Rattus norvegicus Solute carrier family 2, facilitated glucose transporter member 1 (Slc2a1) [P11167]

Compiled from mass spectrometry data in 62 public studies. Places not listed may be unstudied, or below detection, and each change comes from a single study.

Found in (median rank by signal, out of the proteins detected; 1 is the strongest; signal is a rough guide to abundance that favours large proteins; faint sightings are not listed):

• heart primordium: no. 220 of 7200 (1 study)
• primitive heart tube: no. 260 of 7100 (1 study)
• cerebral cortex: no. 390 of 3900 (1 study)
• trigeminal ganglion: no. 460 of 4800 (1 study)
• cerebellar white matter: no. 470 of 4900 (1 study)
• spinal cord: no. 730 of 5500 (4 studies, 520 to 990)
• cerebellum molecular layer: no. 840 of 5100 (1 study)
• atrial cardiomyocytes: no. 850 of 4400 (1 study)
• retina: no. 380 of 690 (1 study)
• hippocampus: no. 1000 of 4400 (9 studies, middle half 510 to 1200)
• medial amygdala: no. 1000 of 4500 (1 study)
• nucleus accumbens: no. 1200 of 5900 (2 studies, 630 to 1800)
• brain: no. 880 of 3100 (8 studies, middle half 590 to 1100)
• spinal dorsal horn: no. 680 of 1700 (1 study)
• medial prefrontal cortex: no. 1200 of 4500 (1 study)
• lateral septum: no. 1100 of 3800 (1 study)
• cardiomyocyte-neuron co-culture: no. 930 of 2500 (1 study)
• NR8383 macrophages: no. 730 of 1300 (1 study)
• biotube graft: no. 820 of 1600 (1 study)
• neocortex: no. 1200 of 3300 (1 study)
• cochlea: no. 980 of 2000 (1 study)
• R28 cells: no. 1400 of 4200 (1 study)
• NR8383 cells: no. 1600 of 3700 (2 studies, 650 to 2600)
• bone marrow mesenchymal stromal cells: no. 2400 of 7300 (1 study)
• oligodendrocyte precursor cells: no. 1700 of 3400 (1 study)
• frontal cortex: no. 2400 of 5800 (2 studies, 970 to 3800)
• cardiomyocytes: no. 2300 of 4700 (2 studies, 2200 to 2400)
• RCS cells: no. 2100 of 3400 (1 study)
• cultured neuronal cells: no. 3000 of 6300 (1 study)
• heart left ventricle: no. 2200 of 3400 (1 study)
• cortical neurons: no. 2700 of 4700 (1 study)
• kidney: no. 2800 of 5100 (5 studies, 1200 to 3100)
• submandibular gland: no. 2700 of 4700 (1 study)
• heart: no. 3000 of 5500 (2 studies, 2300 to 3700)
• kidney tubules: no. 3800 of 5900 (1 study)
• glomerulus: no. 4200 of 6200 (1 study)
• neurointermediate lobe of pituitary: no. 4800 of 7400 (2 studies, 4400 to 5200)

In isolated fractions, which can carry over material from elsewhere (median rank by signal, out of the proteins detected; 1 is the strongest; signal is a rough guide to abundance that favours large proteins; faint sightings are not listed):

• cortical neurons, cell surface: no. 120 of 830 (1 study)
• hippocampus, synaptoneurosomes: no. 1100 of 3800 (1 study)

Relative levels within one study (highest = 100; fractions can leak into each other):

• brain 100, kidney 19, testis 5, spleen 3
• angiotumoroids 100, microvascular fragment spheroids 41, tumor cell spheroids 24

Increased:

• angiotumoroid (tumor cells plus microvascular fragments) vs tumor cell spheroid — angiotumoroids of primary rat breast tumor cells co-cultured with adipose-derived microvascular fragments in low-attachment culture vs spheroids of primary rat breast tumor cells grown in low-attachment culture — 4x (n=4)
• angiotumoroid (tumor cells plus microvascular fragments) vs microvascular fragment spheroid — angiotumoroids of primary rat breast tumor cells co-cultured with adipose-derived microvascular fragments in low-attachment culture vs spheroids of rat adipose-derived microvascular fragments grown in low-attachment culture — 2.4x (n=4)
• iE-DAP (24 h) vs untreated — rat alveolar macrophage NR8383 cells — 1.6x (n=4)
• 6 days of differentiation vs undifferentiated — primary oligodendrocyte precursor cells from neonatal rat cortex, differentiated in culture — 7.2x (n=2)
• 9 days of differentiation vs undifferentiated — primary oligodendrocyte precursor cells from neonatal rat cortex, differentiated in culture — 8.3x (n=2)

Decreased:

• 7-day myotubes vs undifferentiated myoblasts — membrane-enriched fraction of rat L6 myoblast cell line differentiated into myotubes — 1.4x (n=3)
• Tbx18 transduction vs GFP transduction — neonatal rat ventricular myocytes in culture — 1.5x (n=5)

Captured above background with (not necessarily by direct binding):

• vinculin pull-down vs IgG control — immunoprecipitates from cultured rat cardiomyocytes — quantified only in Vinculin IP (n=3)

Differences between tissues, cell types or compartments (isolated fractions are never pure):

• synaptic vesicle fraction vs synaptosome fraction — Rattus norvegicus brain — 5.5x lower (n=3)